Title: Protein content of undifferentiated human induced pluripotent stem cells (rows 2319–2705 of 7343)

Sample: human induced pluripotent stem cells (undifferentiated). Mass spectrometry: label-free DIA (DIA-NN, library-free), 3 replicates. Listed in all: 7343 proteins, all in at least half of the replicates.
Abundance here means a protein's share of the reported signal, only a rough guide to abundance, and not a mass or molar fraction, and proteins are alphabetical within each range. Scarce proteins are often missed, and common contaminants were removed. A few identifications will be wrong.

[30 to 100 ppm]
• AAMP – Angio-associated migratory cell protein
• AARS2 – Alanine--tRNA ligase, mitochondrial
• ABHD11 – sn-1-specific diacylglycerol lipase ABHD11
• ABHD17B – Alpha/beta hydrolase domain-containing protein 17B
• ABT1 – Activator of basal transcription 1
• ACAD11 – Acyl-CoA dehydrogenase family member 11
• ACOT8 – Acyl-coenzyme A thioesterase 8
• AEBP2 – Zinc finger protein AEBP2
• AGL – Glycogen debranching enzyme
• AGRN – Agrin
• AGTPBP1 – Cytosolic carboxypeptidase 1
• AIP – AH receptor-interacting protein
• AKAP17A – A-kinase anchor protein 17A
• ALG2 – Alpha-1,3/1,6-mannosyltransferase ALG2
• AMT – Aminomethyltransferase, mitochondrial
• ANAPC1 – Anaphase-promoting complex subunit 1
• ANKFY1 – Rabankyrin-5
• ANXA11 – Annexin A11
• APLP2 – Amyloid beta precursor like protein 2
• APOO – MICOS complex subunit MIC26
• ARG2 – Arginase-2, mitochondrial
• ARIH2 – E3 ubiquitin-protein ligase ARIH2
• ARMC10 – Armadillo repeat-containing protein 10
• ARMC6 – Armadillo repeat-containing protein 6
• ARMCX1 – Armadillo repeat-containing X-linked protein 1
• ARSK – Arylsulfatase K
• ASMTL – Probable bifunctional dTTP/UTP pyrophosphatase/methyltransferase protein
• ASPH – Aspartyl/asparaginyl beta-hydroxylase
• ASS1 – Argininosuccinate synthase
• ATAD3B – ATPase family AAA domain-containing protein 3B
• ATF7IP – Activating transcription factor 7-interacting protein 1
• ATP6V0A1 – V-type proton ATPase 116 kDa subunit a 1
• ATXN2L – Ataxin-2-like protein
• AUP1 – Lipid droplet-regulating VLDL assembly factor AUP1
• B3GAT3 – Galactosylgalactosylxylosylprotein 3-beta-glucuronosyltransferase 3
• BCL7A/BCL7C/BCL7B – B-cell CLL/lymphoma 7 protein family member A
• BPHL – Serine hydrolase BPHL
• BRD7 – Bromodomain-containing protein 7
• BTAF1 – TATA-binding protein-associated factor 172
• BUD23 – 18S rRNA (guanine-N(7))-methyltransferase
• BZW1 – eIF5-mimic protein 2
• C8orf82 – UPF0598 protein C8orf82
• CACNA2D1 – Voltage-dependent calcium channel subunit alpha-2/delta-1
• CAPG – Macrophage-capping protein
• CAPNS1 – Calpain small subunit 1
• CASK – Peripheral plasma membrane protein CASK
• CCDC124 – Coiled-coil domain-containing protein 124
• CCNH – Cyclin-H
• CCNK – Cyclin-K
• CDC123 – Translation initiation factor eIF2 assembly protein
• CDC23 – Cell division cycle protein 23 homolog
• CDK2 – Cyclin-dependent kinase 2
• CDK5RAP3 – CDK5 regulatory subunit-associated protein 3
• CDK7 – Cyclin-dependent kinase 7
• CDKN2AIP – CDKN2A-interacting protein
• CENPVL3 – Centromere protein V-like protein 3
• CERT1 – Ceramide transfer protein
• CFAP298 – Cilia- and flagella-associated protein 298
• CHCHD3 – MICOS complex subunit MIC19
• CHEK1 – Serine/threonine-protein kinase Chk1
• CHID1 – Chitinase domain-containing protein 1
• CHMP2A – Charged multivesicular body protein 2a
• CIAO1 – Probable cytosolic iron-sulfur protein assembly protein CIAO1
• CLDN7 – Claudin-7
• CLUH – Clustered mitochondria protein homolog
• COA7 – Cytochrome c oxidase assembly factor 7
• COL18A1 – Collagen alpha-1(XVIII) chain
• COL5A2 – Collagen alpha-2(V) chain
• COPZ1 – Coatomer subunit zeta-1
• COQ5 – 2-methoxy-6-polyprenyl-1,4-benzoquinol methylase, mitochondrial
• CREB1 – Cyclic AMP-responsive element-binding protein 1
• CRK – Adapter molecule crk
• CTCF – Transcriptional repressor CTCF
• CTSV – Cathepsin L2
• CYFIP2 – Cytoplasmic FMR1-interacting protein 2
• DAD1 – Dolichyl-diphosphooligosaccharide--protein glycosyltransferase subunit DAD1
• DCTD – Deoxycytidylate deaminase
• DCTN2 – Dynactin subunit 2
• DCTN4 – Dynactin subunit 4
• DCUN1D5 – DCN1-like protein 5
• DCXR – L-xylulose reductase
• DDRGK1 – DDRGK domain-containing protein 1
• DDX31 – ATP-dependent DNA helicase DDX31
• DDX3Y – ATP-dependent RNA helicase DDX3Y
• DDX41 – Probable ATP-dependent RNA helicase DDX41
• DDX49 – Probable ATP-dependent RNA helicase DDX49
• DDX55 – ATP-dependent RNA helicase DDX55
• DECR1 – 2,4-dienoyl-CoA reductase [(3E)-enoyl-CoA-producing], mitochondrial
• DEGS1 – Sphingolipid delta(4)-desaturase DES1
• DHPS – Deoxyhypusine synthase
• DHRS4 – Dehydrogenase/reductase SDR family member 4
• DHRS7 – Dehydrogenase/reductase SDR family member 7
• DHRS7B – Dehydrogenase/reductase SDR family member 7B
• DHTKD1 – 2-oxoadipate dehydrogenase complex component E1
• DHX29 – ATP-dependent RNA helicase DHX29
• DHX38 – Pre-mRNA-splicing factor ATP-dependent RNA helicase PRP16
• DHX8 – ATP-dependent RNA helicase DHX8
• DIAPH1 – Protein diaphanous homolog 1
• DNAJC19 – Mitochondrial import inner membrane translocase subunit TIM14
• DOCK7 – Dedicator of cytokinesis protein 7
• DR1 – Protein Dr1
• DRG2 – Developmentally-regulated GTP-binding protein 2
• DYNC1I2 – Cytoplasmic dynein 1 intermediate chain 2
• ECE1 – Endothelin-converting enzyme 1
• EDF1 – Endothelial differentiation-related factor 1
• EDIL3 – EGF-like repeat and discoidin I-like domain-containing protein 3
• EFL1 – Elongation factor-like GTPase 1
• EHMT2 – Histone-lysine N-methyltransferase EHMT2
• EI24 – Etoposide-induced protein 2.4 homolog
• EIF1 – Eukaryotic translation initiation factor 1
• EIF2B1 – Translation initiation factor eIF2B subunit alpha
• EIF2B3 – Translation initiation factor eIF2B subunit gamma
• ELOVL1 – Very long chain fatty acid elongase 1
• ELP1 – Elongator complex protein 1
• ELP3 – Elongator complex protein 3
• EMC2 – ER membrane protein complex subunit 2
• EMD – Emerin
• EMSY – BRCA2-interacting transcriptional repressor EMSY
• ENY2 – Transcription and mRNA export factor ENY2
• EPN1 – Epsin-1
• ERCC2 – General transcription and DNA repair factor IIH helicase subunit XPD
• ERMP1 – Endoplasmic reticulum metallopeptidase 1
• EVL – Ena/VASP-like protein
• EXOC7 – Exocyst complex component 7
• EXT2 – Exostosin-2
• EZH2 – Histone-lysine N-methyltransferase EZH2
• FABP3 – Fatty acid-binding protein, heart
• FAM162A – Protein FAM162A
• FAM98B – Protein FAM98B
• FECH – Ferrochelatase, mitochondrial
• FGD4 – FYVE, RhoGEF and PH domain-containing protein 4
• FGFR1 – Fibroblast growth factor receptor 1
• FTO – Alpha-ketoglutarate-dependent dioxygenase FTO
• GAPVD1 – GTPase-activating protein and VPS9 domain-containing protein 1
• GCA – Grancalcin
• GDI1 – Rab GDP dissociation inhibitor alpha
• GEMIN4 – Gem-associated protein 4
• GLE1 – mRNA export factor GLE1
• GLMN – Glomulin
• GMPPB – Mannose-1-phosphate guanylyltransferase catalytic subunit beta
• GNL1 – Guanine nucleotide-binding protein-like 1
• GOLGA2 – Golgin subfamily A member 2
• GOLPH3 – Golgi phosphoprotein 3
• GOSR1 – Golgi SNAP receptor complex member 1
• GOSR2 – Golgi SNAP receptor complex member 2
• GPX8 – Probable glutathione peroxidase 8
• GSTZ1 – Maleylacetoacetate isomerase
• GTF2F1 – General transcription factor IIF subunit 1
• GTF2F2 – General transcription factor IIF subunit 2
• GYG2 – Glycogenin-2
• HCLS1 – Hematopoietic lineage cell-specific protein
• HEBP1 – Heme-binding protein 1
• HIGD1A – HIG1 domain family member 1A, mitochondrial
• HMGCL – Hydroxymethylglutaryl-CoA lyase, mitochondrial
• HSD17B7 – 3-keto-steroid reductase/17-beta-hydroxysteroid dehydrogenase 7
• HSDL2 – Hydroxysteroid dehydrogenase-like protein 2
• HSP90AB4P – Putative heat shock protein HSP 90-beta 4
• HSPBP1 – Hsp70-binding protein 1
• HTATSF1 – 17S U2 SnRNP complex component HTATSF1
• ICAM1 – Intercellular adhesion molecule 1
• IDH3A – Isocitrate dehydrogenase [NAD] subunit alpha, mitochondrial
• IDH3B – Isocitrate dehydrogenase [NAD] subunit beta, mitochondrial
• IFT25 – Intraflagellar transport protein 25 homolog
• ILK – Scaffold protein ILK
• ING5 – Inhibitor of growth protein 5
• INTS1 – Integrator complex subunit 1
• INTS6 – Integrator complex subunit 6
• INTS7 – Integrator complex subunit 7
• JPT2 – Jupiter microtubule associated homolog 2
• KDM2B – Lysine-specific demethylase 2B
• KGD4 – Alpha-ketoglutarate dehydrogenase component 4
• KIF23 – Kinesin-like protein KIF23
• KIN – DNA/RNA-binding protein KIN17
• KTN1 – Kinectin
• LARP4 – La-related protein 4
• LIN7C – Protein lin-7 homolog C
• LLGL2 – LLGL scribble cell polarity complex component 2
• LMAN2L – VIP36-like protein
• LRCH4 – Leucine-rich repeat and calponin homology domain-containing protein 4
• LRIG1 – Leucine-rich repeats and immunoglobulin-like domains protein 1
• LRRC8A – Volume-regulated anion channel subunit LRRC8A
• LUZP1 – Leucine zipper protein 1
• MAD1L1 – Mitotic spindle assembly checkpoint protein MAD1
• MAPK1 – Mitogen-activated protein kinase 1
• MARCKS – Myristoylated alanine-rich C-kinase substrate
• MCCC1 – Methylcrotonoyl-CoA carboxylase subunit alpha, mitochondrial
• MCM3AP – Germinal-center associated nuclear protein
• MCMBP – Mini-chromosome maintenance complex-binding protein
• MECP2 – Methyl-CpG-binding protein 2
• MED14 – Mediator of RNA polymerase II transcription subunit 14
• MED16 – Mediator of RNA polymerase II transcription subunit 16
• MEN1 – Menin
• MEST – Mesoderm-specific transcript homolog protein
• METTL1 – tRNA (guanine-N(7)-)-methyltransferase
• MFAP1 – Microfibrillar-associated protein 1
• MME – Neprilysin
• MOB1B/MOB1A – MOB kinase activator 1B
• MORF4L1 – Mortality factor 4-like protein 1
• MPG – DNA-3-methyladenine glycosylase
• MRPL27 – Large ribosomal subunit protein bL27m
• MRPL28 – Large ribosomal subunit protein bL28m
• MRPL46 – Large ribosomal subunit protein mL46
• MRPS16 – Small ribosomal subunit protein bS16m
• MRPS18B – Small ribosomal subunit protein mS40
• MRPS30 – Large ribosomal subunit protein mL65
• MT-ND5 – NADH-ubiquinone oxidoreductase chain 5
• MTOR – Serine/threonine-protein kinase mTOR
• MVD – Diphosphomevalonate decarboxylase
• MYO1E – Unconventional myosin-Ie
• NAA25 – N-alpha-acetyltransferase 25, NatB auxiliary subunit
• NAA40 – N-alpha-acetyltransferase 40
• NAGK – N-acetyl-D-glucosamine kinase
• NCKAP1 – Nck-associated protein 1
• NDUFA7 – NADH dehydrogenase [ubiquinone] 1 alpha subcomplex subunit 7
• NDUFB4 – NADH dehydrogenase [ubiquinone] 1 beta subcomplex subunit 4
• NEPRO – Nucleolus and neural progenitor protein
• NFYB – Nuclear transcription factor Y subunit beta
• NHLRC3 – NHL repeat-containing protein 3
• NIBAN2 – Protein Niban 2
• NIPSNAP2 – Protein NipSnap homolog 2
• NIT1 – Deaminated glutathione amidase
• NME3 – Nucleoside diphosphate kinase 3
• NME4 – Nucleoside diphosphate kinase, mitochondrial
• NOM1 – Nucleolar MIF4G domain-containing protein 1
• NR6A1 – Nuclear receptor subfamily 6 group A member 1
• NRAS/HRAS/KRAS – GTPase NRas
• NRDC – Nardilysin
• NUBP2 – Cytosolic Fe-S cluster assembly factor NUBP2
• NUDCD1 – NudC domain-containing protein 1
• ODR4 – Protein odr-4 homolog
• OLFM2 – Noelin-2
• ORC2 – Origin recognition complex subunit 2
• ORC3 – Origin recognition complex subunit 3
• OS9 – Protein OS-9
• OTUB1 – Ubiquitin thioesterase OTUB1
• PACSIN3 – Protein kinase C and casein kinase substrate in neurons protein 3
• PARD3 – Partitioning defective 3 homolog
• PATL1 – Protein PAT1 homolog 1
• PBXIP1 – Pre-B-cell leukemia transcription factor-interacting protein 1
• PCDH1 – Protocadherin-1
• PEF1 – Peflin
• PGK2 – Phosphoglycerate kinase 2
• PGLS – 6-phosphogluconolactonase
• PGM1 – Phosphoglucomutase-1
• PGM2L1 – Glucose 1,6-bisphosphate synthase
• PHF14 – PHD finger protein 14
• PI4K2A – Phosphatidylinositol 4-kinase type 2-alpha
• PIK3C2A – Phosphatidylinositol 4-phosphate 3-kinase C2 domain-containing subunit alpha
• PIN4 – Peptidyl-prolyl cis-trans isomerase NIMA-interacting 4
• PIPOX – Peroxisomal sarcosine oxidase
• PITPNB – Phosphatidylinositol transfer protein beta isoform
• PKN2 – Serine/threonine-protein kinase N2
• PLIN2 – Perilipin-2
• PMEL – Melanocyte protein PMEL
• PMPCB – Mitochondrial-processing peptidase subunit beta
• POGLUT2 – Protein O-glucosyltransferase 2
• POLA1 – DNA polymerase alpha catalytic subunit
• POLRMT – DNA-directed RNA polymerase, mitochondrial
• POMK – Protein O-mannose kinase
• PON2 – Serum paraoxonase/arylesterase 2
• POP1 – Ribonucleases P/MRP protein subunit POP1
• PPIE – Peptidyl-prolyl cis-trans isomerase E
• PPIL3 – Peptidyl-prolyl cis-trans isomerase-like 3
• PPM1B – Protein phosphatase 1B
• PPOX – Protoporphyrinogen oxidase
• PPP4R3B/PPP4R3A – Serine/threonine-protein phosphatase 4 regulatory subunit 3B
• PQBP1 – Polyglutamine-binding protein 1
• PRIM1 – DNA primase small subunit
• PRKACB – cAMP-dependent protein kinase catalytic subunit beta
• PRKAR2B – cAMP-dependent protein kinase type II-beta regulatory subunit
• PRODH – Proline dehydrogenase 1, mitochondrial
• PRSS8 – Prostasin
• PTPN13 – Tyrosine-protein phosphatase non-receptor type 13
• PTPN9 – Tyrosine-protein phosphatase non-receptor type 9
• PYGL – Glycogen phosphorylase, liver form
• PYM1 – Partner of Y14 and mago
• QDPR – Dihydropteridine reductase
• QSER1 – Glutamine and serine-rich protein 1
• RAB21 – Ras-related protein Rab-21
• RAB25 – Ras-related protein Rab-25
• RAB29/RAB38/RAB32 – Ras-related protein Rab-7L1
• RAP2A/RAP2B/RAP2C – Ras-related protein Rap-2a
• RBM19 – Probable RNA-binding protein 19
• RBM45 – RNA-binding protein 45
• RBM5 – RNA-binding protein 5
• RBP1 – Retinol-binding protein 1
• RER1 – Protein RER1
• RMDN1 – Regulator of microtubule dynamics protein 1
• RMI2 – RecQ-mediated genome instability protein 2
• RNF20 – E3 ubiquitin-protein ligase BRE1A
• RPL22L1 – Ribosomal protein eL22-like
• RPS19BP1 – Active regulator of SIRT1
• RRM2 – Ribonucleoside-diphosphate reductase subunit M2
• RRM2B – Ribonucleoside-diphosphate reductase subunit M2 B
• RRP15 – RRP15-like protein
• RSF1 – Remodeling and spacing factor 1
• SAFB2 – Scaffold attachment factor B2
• SALL1 – Sal-like protein 1
• SCARB1 – Scavenger receptor class B member 1
• SCFD2 – Sec1 family domain-containing protein 2
• SCYL2 – SCY1-like protein 2
• SEC24B – Protein transport protein Sec24B
• SEC61B – Protein transport protein Sec61 subunit beta
• SELENBP1 – Methanethiol oxidase
• SETDB1 – Histone-lysine N-methyltransferase SETDB1
• SFRP1 – Secreted frizzled-related protein 1
• SFRP2 – Secreted frizzled-related protein 2
• SGTA – Small glutamine-rich tetratricopeptide repeat-containing protein alpha
• SIX4 – Homeobox protein SIX4
• SLC25A10 – Mitochondrial dicarboxylate carrier
• SLC31A1 – High affinity copper uptake protein 1
• SLC38A2 – Sodium-coupled neutral amino acid symporter 2
• SLC44A2 – Choline transporter-like protein 2
• SLC4A7 – Sodium bicarbonate cotransporter 3
• SMC5 – Structural maintenance of chromosomes protein 5
• SNX2 – Sorting nexin-2
• SNX6 – Sorting nexin-6
• SPTLC1 – Serine palmitoyltransferase 1
• SQLE – Squalene monooxygenase
• SRPK1 – SRSF protein kinase 1
• SSU72 – RNA polymerase II subunit A C-terminal domain phosphatase SSU72
• STAT3 – Signal transducer and activator of transcription 3
• STK24 – Serine/threonine-protein kinase 24
• STRN – Striatin
• STX7 – Syntaxin-7
• SUZ12 – Polycomb protein SUZ12
• SYNE2 – Nesprin-2
• TAF7 – Transcription initiation factor TFIID subunit 7
• TAF9/TAF9B – Transcription initiation factor TFIID subunit 9
• TAMM41 – Phosphatidate cytidylyltransferase, mitochondrial
• TASOR – Protein TASOR
• TBCA – Tubulin-specific chaperone A
• TBCE – Tubulin-specific chaperone E
• TCF20 – Transcription factor 20
• TELO2 – Telomere length regulation protein TEL2 homolog
• TFB1M – Dimethyladenosine transferase 1, mitochondrial
• TFB2M – Dimethyladenosine transferase 2, mitochondrial
• TFG – Protein TFG
• TIMM17B – Mitochondrial import inner membrane translocase subunit Tim17-B
• TKFC – Triokinase/FMN cyclase
• TMA16 – Translation machinery-associated protein 16
• TMED1 – Transmembrane emp24 domain-containing protein 1
• TMEM106B – Transmembrane protein 106B
• TMEM209 – Transmembrane protein 209
• TMT1A – Thiol S-methyltransferase TMT1A
• TOMM20 – Mitochondrial import receptor subunit TOM20 homolog
• TOR1A – Torsin-1A
• TPST2 – Protein-tyrosine sulfotransferase 2
• TRAPPC4 – Trafficking protein particle complex subunit 4
• TRIM25 – E3 ubiquitin/ISG15 ligase TRIM25
• TRIP13 – Pachytene checkpoint protein 2 homolog
• TRMT112 – Multifunctional methyltransferase subunit TRM112-like protein
• TRMT6 – tRNA (adenine(58)-N(1))-methyltransferase non-catalytic subunit TRM6
• TSG101 – Tumor susceptibility gene 101 protein
• TST – Thiosulfate sulfurtransferase
• TTC27 – Tetratricopeptide repeat protein 27
• TUBGCP2 – Gamma-tubulin complex component 2
• TWF2 – Twinfilin-2
• UBA6 – Ubiquitin-like modifier-activating enzyme 6
• UBE2Q1 – Ubiquitin-conjugating enzyme E2 Q1
• UBE4B – Ubiquitin conjugation factor E4 B
• UBLCP1 – Ubiquitin-like domain-containing CTD phosphatase 1
• UBQLN2 – Ubiquilin-2
• UBR5 – E3 ubiquitin-protein ligase UBR5
• UCHL5 – Ubiquitin carboxyl-terminal hydrolase isozyme L5
• UFSP2 – Ufm1-specific protease 2
• UHRF2 – E3 ubiquitin-protein ligase UHRF2
• UQCC1 – Ubiquinol-cytochrome c reductase complex assembly factor 1
• USP11 – Ubiquitin carboxyl-terminal hydrolase 11
• UTP25 – U3 small nucleolar RNA-associated protein 25 homolog
• UTP3 – Something about silencing protein 10
• VCAN – Versican core protein
• VPS25 – Vacuolar protein-sorting-associated protein 25
• VPS4A – Vacuolar protein sorting-associated protein 4A
• WARS2 – Tryptophan--tRNA ligase, mitochondrial
• WASHC4 – WASH complex subunit 4
• WBP4 – WW domain-binding protein 4
• WDR48 – WD repeat-containing protein 48
• WFS1 – Wolframin
• YES1 – Tyrosine-protein kinase Yes
• YIF1B – Protein YIF1B
• YIPF3 – Protein YIPF3
• ZC3H11A – Zinc finger CCCH domain-containing protein 11A
• ZC3HAV1 – Zinc finger CCCH-type antiviral protein 1
• ZC3HC1 – Zinc finger C3HC-type protein 1
• ZNF532 – Zinc finger protein 532
• ZWILCH – Protein zwilch homolog